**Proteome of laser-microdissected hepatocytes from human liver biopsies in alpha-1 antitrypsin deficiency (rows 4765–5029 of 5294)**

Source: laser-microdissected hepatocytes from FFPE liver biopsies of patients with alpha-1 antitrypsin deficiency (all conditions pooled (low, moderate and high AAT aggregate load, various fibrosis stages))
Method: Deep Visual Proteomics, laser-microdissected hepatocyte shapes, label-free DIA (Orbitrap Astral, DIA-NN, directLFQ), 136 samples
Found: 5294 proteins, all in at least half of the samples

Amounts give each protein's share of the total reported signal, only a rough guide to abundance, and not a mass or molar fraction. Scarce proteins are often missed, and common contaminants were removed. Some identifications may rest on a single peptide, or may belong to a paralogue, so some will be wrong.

Flap endonuclease 1 (FEN1): 1.2 ppm; Lysine-specific demethylase 2A (KDM2A): 1.2 ppm; Uncharacterized protein C1orf226 (C1orf226): 1.2 ppm; BAG family molecular chaperone regulator 1 (BAG1): 1.2 ppm; mRNA export factor GLE1 (GLE1): 1.2 ppm; Peptidyl-prolyl cis-trans isomerase H (PPIH): 1.2 ppm; ATP-dependent DNA helicase DDX31 (DDX31): 1.2 ppm; Zinc finger protein 568 (ZNF568): 1.2 ppm; Phospholipid-transporting ATPase ABCA1 (ABCA1): 1.2 ppm; ATP-dependent RNA helicase DHX8 (DHX8): 1.2 ppm; Transmembrane protein 179B (TMEM179B): 1.2 ppm; Protein LSM14 homolog B (LSM14B): 1.2 ppm; E3 ubiquitin-protein ligase MIB1 (MIB1): 1.2 ppm; Band 4.1-like protein 4B (EPB41L4B): 1.2 ppm; Apoptosis-stimulating of p53 protein 1 (PPP1R13B): 1.2 ppm; E3 ubiquitin-protein ligase ARIH2 (ARIH2): 1.2 ppm; Immunoglobulin heavy variable 4-61 (IGHV4-61/IGHV4-39/IGHV4-59/…): 1.2 ppm; Mothers against decapentaplegic homolog 4 (SMAD4): 1.2 ppm; Torsin-2A (TOR2A): 1.2 ppm; Guanylate kinase (GUK1): 1.2 ppm; Nuclear envelope pore membrane protein POM 121 (POM121): 1.2 ppm; Small nuclear ribonucleoprotein F (SNRPF): 1.2 ppm; Glucocorticoid modulatory element-binding protein 2 (GMEB2): 1.1 ppm; Glucose-6-phosphatase catalytic subunit 1 (G6PC1): 1.1 ppm; Protein ILRUN (ILRUN): 1.1 ppm; Myotubularin-related protein 9 (MTMR9): 1.1 ppm.
Probable RNA-binding protein 19 (RBM19): 1.1 ppm; E3 ubiquitin-protein ligase XIAP (XIAP): 1.1 ppm; Axin interactor, dorsalization-associated protein (AIDA): 1.1 ppm; Pleckstrin homology domain-containing family F member 2 (PLEKHF2): 1.1 ppm; Proteasome assembly chaperone 3 (PSMG3): 1.1 ppm; Poly(A)-specific ribonuclease PARN (PARN): 1.1 ppm; ICOS ligand (ICOSLG): 1.1 ppm; Bone marrow stromal antigen 2 (BST2): 1.1 ppm; Interleukin-17 receptor D (IL17RD): 1.1 ppm; Translation machinery-associated protein 16 (TMA16): 1.1 ppm; Pericentrin (PCNT): 1.1 ppm; Cysteine and glycine-rich protein 2 (CSRP2): 1.1 ppm; Sarcolemmal membrane-associated protein (SLMAP): 1.1 ppm; F-actin-uncapping protein LRRC16A (CARMIL1): 1.1 ppm; Sentrin-specific protease 3 (SENP3): 1.1 ppm; FHF complex subunit HOOK-interacting protein 1B (FHIP1B): 1.1 ppm; Proactivator polypeptide-like 1 (PSAPL1): 1.1 ppm; Serine/threonine-protein kinase 25 (STK25): 1.1 ppm; Syntaxin-16 (STX16): 1.1 ppm; Ecto-ADP-ribosyltransferase 4 (ART4): 1.1 ppm; Deoxyguanosine kinase, mitochondrial (DGUOK): 1.1 ppm; Chloride intracellular channel protein 2 (CLIC2): 1.1 ppm; Protein MMP24OS (MMP24OS): 1.1 ppm; tRNA N6-adenosine threonylcarbamoyltransferase (OSGEP): 1.1 ppm; Mitochondrial peptide methionine sulfoxide reductase (MSRA): 1.1 ppm; F-box/LRR-repeat protein 4 (FBXL4): 1.1 ppm.
Monocarboxylate transporter 8 (SLC16A2): 1.1 ppm; Protein cereblon (CRBN): 1.1 ppm; Serine/threonine-protein kinase LMTK2 (LMTK2): 1.1 ppm; Phospholipid hydroperoxide glutathione peroxidase GPX4 (GPX4): 1.1 ppm; Beta-2-microglobulin (B2M): 1.1 ppm; Attractin (ATRN): 1.1 ppm; Fibulin-2 (FBLN2): 1.1 ppm; Dual specificity protein phosphatase 12 (DUSP12): 1.1 ppm; Exosome complex component CSL4 (EXOSC1): 1.1 ppm; Protein HIRA (HIRA): 1.1 ppm; Immunoglobulin heavy constant gamma 4 (IGHG4): 1.1 ppm; Mitogen-activated protein kinase kinase kinase 2 (MAP3K2): 1.1 ppm; Mannosyl-oligosaccharide 1,2-alpha-mannosidase IB (MAN1A2): 1.1 ppm; Proline-rich protein PRCC (PRCC): 1.1 ppm; Proteasome assembly chaperone 2 (PSMG2): 1.1 ppm; BAR/IMD domain-containing adapter protein 2-like 1 (BAIAP2L1): 1.1 ppm; Serine/threonine-protein kinase 36 (STK36): 1.1 ppm; Pseudouridylate synthase 7 homolog (PUS7): 1.1 ppm; Unconventional myosin-If (MYO1F): 1.1 ppm; Arf-GAP with coiled-coil, ANK repeat and PH domain-containing protein 2 (ACAP2): 1.1 ppm; Protein RUFY3 (RUFY3): 1.1 ppm; Fructose-2,6-bisphosphatase TIGAR (TIGAR): 1.1 ppm; TRAF family member-associated NF-kappa-B activator (TANK): 1.1 ppm; Integrator complex subunit 10 (INTS10): 1.1 ppm; Transmembrane protein 223 (TMEM223): 1.1 ppm; Anoctamin-10 (ANO10): 1.1 ppm.
Transmembrane protein 70, mitochondrial (TMEM70): 1.1 ppm; ATPase family gene 2 protein homolog B (AFG2B): 1.1 ppm; E3 ubiquitin-protein ligase RING2 (RNF2): 1.1 ppm; Nonsense-mediated mRNA decay factor SMG5 (SMG5): 1.1 ppm; MICAL-like protein 2 (MICALL2): 1.1 ppm; Proline-serine-threonine phosphatase-interacting protein 2 (PSTPIP2): 1 ppm; Uridine diphosphate glucose pyrophosphatase NUDT14 (NUDT14): 1 ppm; Polyribonucleotide 5'-hydroxyl-kinase Clp1 (CLP1): 1 ppm; Ubiquitin carboxyl-terminal hydrolase 16 (USP16): 1 ppm; Syntaxin-binding protein 1 (STXBP1): 1 ppm; Serine/threonine-protein kinase PAK 1 (PAK1): 1 ppm; Ubiquitin-conjugating enzyme E2 J1 (UBE2J1): 1 ppm; PDZ domain-containing protein GIPC1 (GIPC1): 1 ppm; E3 ubiquitin-protein ligase RNF185 (RNF185): 1 ppm; AP-5 complex subunit sigma-1 (AP5S1): 1 ppm; Collagen alpha-1(XXIV) chain (COL24A1): 1 ppm; Glycogen synthase kinase-3 beta (GSK3B): 1 ppm; Nuclear factor 1 X-type (NFIX): 1 ppm; N-terminal Xaa-Pro-Lys N-methyltransferase 1 (NTMT1): 1 ppm; Inositol hexakisphosphate and diphosphoinositol-pentakisphosphate kinase 2 (PPIP5K2): 1 ppm; V-set and immunoglobulin domain-containing protein 4 (VSIG4): 1 ppm; KRR1 small subunit processome component homolog (KRR1): 1 ppm; Protein phosphatase 1 regulatory subunit 3G (PPP1R3G): 1 ppm; Trafficking protein particle complex subunit 5 (TRAPPC5): 1 ppm; 5-hydroxymethyl-dUMP N-hydrolase (DNPH1): 1 ppm; Calcium/calmodulin-dependent protein kinase type 1 (CAMK1): 1 ppm.
Phosphatidylinositol 4-kinase type 2-beta (PI4K2B): 1 ppm; Tyrosine-protein phosphatase non-receptor type substrate 1 (SIRPA): 1 ppm; Heat shock factor-binding protein 1 (HSBP1): 1 ppm; Trafficking protein particle complex subunit 1 (TRAPPC1): 1 ppm; Integrator complex subunit 9 (INTS9): 0.99 ppm; Protein FAM50A (FAM50A): 0.99 ppm; Fat storage-inducing transmembrane protein 1 (FITM1): 0.99 ppm; Coiled-coil and C2 domain-containing protein 1B (CC2D1B): 0.99 ppm; p21-activated protein kinase-interacting protein 1 (PAK1IP1): 0.98 ppm; Testis-expressed protein 2 (TEX2): 0.98 ppm; Phosphatidylinositol 3,4,5-trisphosphate 5-phosphatase 1 (INPP5D): 0.98 ppm; Spermatid perinuclear RNA-binding protein (STRBP): 0.98 ppm; Acyl-coenzyme A thioesterase MBLAC2 (MBLAC2): 0.98 ppm; DNA-directed RNA polymerase III subunit RPC7-like (POLR3GL): 0.98 ppm; Phosphoglucomutase-like protein 5 (PGM5): 0.97 ppm; Gamma-interferon-inducible protein 16 (IFI16): 0.97 ppm; DNA-directed RNA polymerase I subunit RPA2 (POLR1B): 0.96 ppm; U3 small nucleolar RNA-associated protein 15 homolog (UTP15): 0.96 ppm; Sorting nexin-15 (SNX15): 0.96 ppm; Cyclin-dependent kinase 13 (CDK13): 0.96 ppm; THO complex subunit 1 (THOC1): 0.96 ppm; F-box only protein 3 (FBXO3): 0.96 ppm; Splicing factor, arginine/serine-rich 19 (SCAF1): 0.96 ppm; GPI-anchor transamidase component PIGS (PIGS): 0.96 ppm; Sialoadhesin (SIGLEC1): 0.96 ppm; Protein KRI1 homolog (KRI1): 0.96 ppm.
Melanotransferrin (MELTF): 0.95 ppm; Bcl-2 homologous antagonist/killer (BAK1): 0.95 ppm; GRB2-related adapter protein 2 (GRAP2): 0.95 ppm; Anion exchange protein 2 (SLC4A2): 0.95 ppm; Mitochondrial import inner membrane translocase subunit Tim17-B (TIMM17B): 0.95 ppm; V-type proton ATPase subunit S1-like protein (ATP6AP1L): 0.95 ppm; Replication factor C subunit 2 (RFC2): 0.95 ppm; NCK-interacting protein with SH3 domain (NCKIPSD): 0.95 ppm; Cyclin-Y-like protein 1 (CCNYL1): 0.95 ppm; Macrophage receptor MARCO (MARCO): 0.94 ppm; Solute carrier family 12 member 9 (SLC12A9): 0.94 ppm; NHS-like protein 1 (NHSL1): 0.94 ppm; Coiled-coil domain-containing protein 86 (CCDC86): 0.94 ppm; Plasma membrane calcium-transporting ATPase 1 (ATP2B1): 0.94 ppm; Glypican-1 (GPC1): 0.94 ppm; Zinc finger Ran-binding domain-containing protein 2 (ZRANB2): 0.94 ppm; N-alpha-acetyltransferase 25, NatB auxiliary subunit (NAA25): 0.94 ppm; Serine/threonine-protein kinase Sgk3 (SGK3): 0.93 ppm; Microfibrillar-associated protein 1 (MFAP1): 0.93 ppm; Endonuclease III-like protein 1 (NTHL1): 0.93 ppm; Serine/threonine-protein kinase RIO3 (RIOK3): 0.93 ppm; Leucine carboxyl methyltransferase 1 (LCMT1): 0.92 ppm; Collectin-10 (COLEC10): 0.92 ppm; Nuclear receptor-binding protein (NRBP1): 0.92 ppm; Transmembrane protein with metallophosphoesterase domain (TMPPE): 0.92 ppm; Paralemmin-1 (PALM): 0.92 ppm.
RNA-binding protein 42 (RBM42): 0.92 ppm; Phosducin-like protein 3 (PDCL3): 0.91 ppm; Neutrophil cytosol factor 2 (NCF2): 0.91 ppm; FAST kinase domain-containing protein 5, mitochondrial (FASTKD5): 0.91 ppm; Adenosine 3'-phospho 5'-phosphosulfate transporter 1 (SLC35B2): 0.91 ppm; Dual specificity mitogen-activated protein kinase kinase 2 (MAP2K2): 0.91 ppm; Glycosaminoglycan xylosylkinase (FAM20B): 0.9 ppm; Conserved oligomeric Golgi complex subunit 2 (COG2): 0.9 ppm; N(6)-adenosine-methyltransferase non-catalytic subunit METTL14 (METTL14): 0.9 ppm; AP-3 complex subunit sigma-1 (AP3S1): 0.9 ppm; Exportin-4 (XPO4): 0.89 ppm; Breakpoint cluster region protein (BCR): 0.89 ppm; Survival motor neuron protein (SMN1): 0.89 ppm; EEF1A lysine methyltransferase 2 (EEF1AKMT2): 0.88 ppm; Raftlin (RFTN1): 0.88 ppm; Coiled-coil domain-containing protein 9 (CCDC9): 0.88 ppm; Solute carrier family 35 member B1 (SLC35B1): 0.88 ppm; Protein cholesin (CHLSN): 0.87 ppm; Protein Hook homolog 2 (HOOK2): 0.87 ppm; Calcium/calmodulin-dependent protein kinase kinase 2 (CAMKK2): 0.87 ppm; ADAMTS-like protein 4 (ADAMTSL4): 0.87 ppm; Guanine nucleotide-binding protein G(i) subunit alpha-3 (GNAI3): 0.87 ppm; Acetyl-coenzyme A synthetase 2-like, mitochondrial (ACSS1): 0.87 ppm; Inhibitor of Bruton tyrosine kinase (IBTK): 0.87 ppm; Methyl-CpG-binding domain protein 2 (MBD2): 0.86 ppm; ADP-ribosylation factor-like protein 15 (ARL15): 0.86 ppm.
Lysine-specific histone demethylase 1A (KDM1A): 0.86 ppm; Protein Abitram (ABITRAM): 0.85 ppm; Putative GTP-binding protein 6 (GTPBP6): 0.85 ppm; Hepatocyte growth factor activator serine protease (HGFAC): 0.85 ppm; Solute carrier family 2, facilitated glucose transporter member 10 (SLC2A10): 0.85 ppm; Phosphatidate cytidylyltransferase 2 (CDS2): 0.85 ppm; Clusterin-associated protein 1 (CLUAP1): 0.85 ppm; Heat shock factor protein 1 (HSF1): 0.85 ppm; Carboxypeptidase N catalytic chain (CPN1): 0.85 ppm; Zinc fingers and homeoboxes protein 1 (ZHX1): 0.84 ppm; Kelch domain-containing protein 2 (KLHDC2): 0.84 ppm; Adenylate kinase isoenzyme 6 (AK6): 0.84 ppm; DnaJ homolog subfamily B member 6 (DNAJB6): 0.84 ppm; Solute carrier family 49 member 4 (SLC49A4): 0.84 ppm; WD repeat-containing protein 41 (WDR41): 0.84 ppm; Nuclear nucleic acid-binding protein C1D (C1D): 0.84 ppm; Angiopoietin-like protein 8 (ANGPTL8): 0.84 ppm; Tetratricopeptide repeat protein 7B (TTC7B): 0.84 ppm; Protein FRG1 (FRG1): 0.84 ppm; Nuclear receptor 2C2-associated protein (NR2C2AP): 0.84 ppm; ADP-ribose glycohydrolase OARD1 (OARD1): 0.83 ppm; MOB-like protein phocein (MOB4): 0.83 ppm; Protocadherin Fat 1 (FAT1): 0.83 ppm; Serine racemase (SRR): 0.83 ppm; Alpha-endosulfine (ENSA): 0.82 ppm; Polynucleotide 5'-hydroxyl-kinase NOL9 (NOL9): 0.82 ppm.
Teneurin-1 (TENM1): 0.82 ppm; SURP and G-patch domain-containing protein 1 (SUGP1): 0.82 ppm; SOSS complex subunit C (INIP): 0.82 ppm; Small ribosomal subunit protein mS38 (AURKAIP1): 0.82 ppm; Methionine aminopeptidase 1D, mitochondrial (METAP1D): 0.82 ppm; Ankyrin repeat domain-containing protein 46 (ANKRD46): 0.81 ppm; Leucine-rich repeat protein SHOC-2 (SHOC2): 0.81 ppm; Caskin-2 (CASKIN2): 0.81 ppm; Vacuolar protein sorting-associated protein 41 homolog (VPS41): 0.81 ppm; TP53-binding protein 1 (TP53BP1): 0.81 ppm; Transformation/transcription domain-associated protein (TRRAP): 0.81 ppm; Major facilitator superfamily domain-containing protein 8 (MFSD8): 0.8 ppm; Tyrosine-protein phosphatase non-receptor type 12 (PTPN12): 0.8 ppm; TATA-binding protein-associated factor 172 (BTAF1): 0.79 ppm; [Pyruvate dehydrogenase [acetyl-transferring]]-phosphatase 1, mitochondrial (PDP1): 0.79 ppm; ADP-ribosylation factor-like protein 2-binding protein (ARL2BP): 0.79 ppm; Putative divalent cation/proton antiporter TMEM165 (TMEM165): 0.78 ppm; MOB kinase activator 2 (MOB2): 0.78 ppm; Ubiquinol-cytochrome c reductase complex assembly factor 5 (UQCC5): 0.78 ppm; GPI-anchor transamidase component PIGU (PIGU): 0.78 ppm; Charged multivesicular body protein 3 (CHMP3): 0.78 ppm; Renalase (RNLS): 0.78 ppm; Protein CASP (CUX1): 0.78 ppm; Izumo sperm-egg fusion protein 3 (IZUMO3): 0.78 ppm; F-box only protein 38 (FBXO38): 0.78 ppm; Ephrin type-B receptor 4 (EPHB4): 0.77 ppm.
Ubiquitin-associated protein 1 (UBAP1): 0.77 ppm; DNA-directed RNA polymerase III subunit RPC1 (POLR3A): 0.77 ppm; Transcriptional repressor p66-alpha (GATAD2A): 0.77 ppm; DnaJ homolog subfamily C member 30, mitochondrial (DNAJC30): 0.77 ppm; DNA polymerase delta catalytic subunit (POLD1): 0.76 ppm; NHS-like protein 3 (NHSL3): 0.76 ppm; Alpha-1,2-mannosyltransferase ALG9 (ALG9): 0.76 ppm; Protein FAM241B (FAM241B): 0.76 ppm; Protein YIPF6 (YIPF6): 0.76 ppm; Glucose-fructose oxidoreductase domain-containing protein 2 (GFOD2): 0.76 ppm; Dr1-associated corepressor (DRAP1): 0.75 ppm; Threonylcarbamoyl-AMP synthase (YRDC): 0.75 ppm; CDK-activating kinase assembly factor MAT1 (MNAT1): 0.75 ppm; HEAT repeat-containing protein 5B (HEATR5B): 0.75 ppm; CGG triplet repeat-binding protein 1 (CGGBP1): 0.75 ppm; tRNA 2'-phosphotransferase 1 (TRPT1): 0.75 ppm; Cullin-associated NEDD8-dissociated protein 2 (CAND2): 0.74 ppm; Ubiquitin carboxyl-terminal hydrolase 25 (USP25): 0.74 ppm; Phospholipid transfer protein (PLTP): 0.74 ppm; Nucleolar protein 14 (NOP14): 0.74 ppm; Pre-mRNA-splicing factor SYF1 (XAB2): 0.74 ppm; Selenoprotein P (SELENOP): 0.74 ppm; Merlin (NF2): 0.74 ppm; Upstream stimulatory factor 1 (USF1/USF2): 0.73 ppm; Procathepsin L (CTSL): 0.73 ppm; DDB1- and CUL4-associated factor 6 (DCAF6): 0.73 ppm.
Metalloproteinase inhibitor 3 (TIMP3): 0.73 ppm; Poly(A) RNA polymerase GLD2 (TENT2): 0.72 ppm; Peripherin (PRPH): 0.72 ppm; Putative ribosome-binding factor A, mitochondrial (RBFA): 0.72 ppm; Integrator complex subunit 11 (INTS11): 0.71 ppm.